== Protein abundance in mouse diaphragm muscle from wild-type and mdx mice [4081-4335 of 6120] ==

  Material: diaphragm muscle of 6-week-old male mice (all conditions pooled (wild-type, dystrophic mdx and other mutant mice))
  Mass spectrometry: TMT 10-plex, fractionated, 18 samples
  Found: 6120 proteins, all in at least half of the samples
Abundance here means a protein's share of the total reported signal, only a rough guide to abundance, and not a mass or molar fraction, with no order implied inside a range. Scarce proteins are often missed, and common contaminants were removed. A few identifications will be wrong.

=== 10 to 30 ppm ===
  Abca8b
  Abhd1
  Ablim3
  Acat2
  Ada
  Adcy2
  Adnp
  Afg3l1
  Ahsp
  Akr1b7
  Anapc2
  Ankrd1
  Ankrd11
  Arap3
  Arl6ip1
  Armcx3
  C1qa
  Casp1
  Ccdc102a
  Ccdc167
  Ccdc88c
  Ccdc91
  Cetn2
  Cfap20
  Cggbp1
  Champ1
  Chchd5
  Chd1
  Chmp1a
  Chmp6
  Cnot10
  Cog5
  Cog6
  Commd1
  Commd10
  Cpd
  Cpn1
  Crnkl1
  Crocc
  Cryzl1
  Cyld
  Dapk3
  Dcaf11
  Dctn5
  Ddo
  Dgkz
  Dmtn
  Dnajc30
  Dpp7
  Dpt
  Dusp28
  Eepd1
  Eif2s3y
  Emilin2
  Entpd5
  Eogt
  Ep400
  Ephb4
  Epn2
  Ercc4
  Evi5
  Evl
  Exoc6
  F5
  Fadd
  Faim
  Fam3c
  Far1
  Fblim1
  Fcsk
  Fhod3
  Fmo5
  Fuca1
  Gab1
  Gkap1
  Glrx
  Gmppa
  Gmpr2
  Gng11
  Golph3l
  Gsta3
  Hax1
  Hgfac
  Higd1b
  Hip1r
  Hmgb3
  Ifi203
  Ifi35
  Iigp1
  Inf2
  Islr
  Iws1
  Kdm1a
  Kif21a
  Lcat
  Lclat1
  Ldah
  Lemd3
  Lgals7
  Lig3
  Lrsam1
  Lxn
  Lyrm4
  Man1b1
  Map3k5
  Marcksl1
  Mcm5
  Mcpt4
  Med17
  Mettl26
  Mical1
  Mical3
  Mindy2
  Mms19
  Mocs3
  Mrpl18
  Mrpl33
  Mrpl51
  Mrps18a
  Mrps18b
  Mtfr1l
  Mtg1
  Mup3
  Myadm
  Myg1
  Naa16
  Nagk
  Nars2
  Ncf4
  Ndufaf3
  Necap1
  Nelfa
  Nhp2
  Nrp2
  Nsrp1
  Ntpcr
  Nudt16l1
  Numb
  Nup35
  Nup58
  Orai1
  Oxa1l
  P33monox
  Pafah1b2
  Paip2
  Pak1ip1
  Parp14
  Pcbd1
  Pdpn
  Pef1
  Pex10
  Phip
  Pi16
  Pik3c3
  Pip4k2c
  Plbd1
  Pltp
  Poldip3
  Polr2d
  Ppm1l
  Ppp2cb
  Ppp2r1b
  Ppp3cb
  Prkd2
  Prpsap1
  Pstpip2
  Ptgr1
  Ptk2b
  Ptpmt1
  Ptprm
  Pum3
  Pus1
  Q8K039, Uncharacterized protein KIAA1143 homolog
  Q9D937, Uncharacterized protein C11orf98 homolog
  Rab32
  Rab4a
  Rae1
  Ralbp1
  Rasa4
  Rbm12
  Rbm4b/Rbm4
  Relch
  Renbp
  Retsat
  Rgcc
  Rpe
  Rprd2
  Rtn3
  S1pr1
  Scara5
  Scn3a/Scn2a
  Sdf2l1
  Sdhaf3
  Sec23b
  Sec61b
  Sema3b
  Sema7a
  Serac1
  Serpinb2
  Siglec1
  Sirpa
  Slc25a36
  Slc28a2
  Smarca2
  Smyd5
  Snx17
  Snx30
  Spats2
  Srpk1
  Ssr3
  Stat2
  Stim2
  Sting1
  Stxbp2
  Surf6
  Swi5
  Syne3
  Szrd1
  Tamm41
  Tbc1d10b
  Tbce
  Tbx1
  Tgfb1i1
  Thy1
  Timm10b
  Tjap1
  Tlr2
  Tm6sf1
  Tmed5
  Tmem63b
  Tmem9b
  Tmod2
  Tor3a
  Tpsb2
  Trappc5
  Ubap1
  Ube2g2
  Ube2j1
  Ubr7
  Utp14a
  Vav1
  Vps16
  Vps53
  Vti1a
  Wasl
  Wdr12
  Wdr41
  Wdr45b
  Wdr77
  Xpo5
  Yap1
  Zbtb20
  Zbtb8os
  Zc3hc1
  Zdhhc17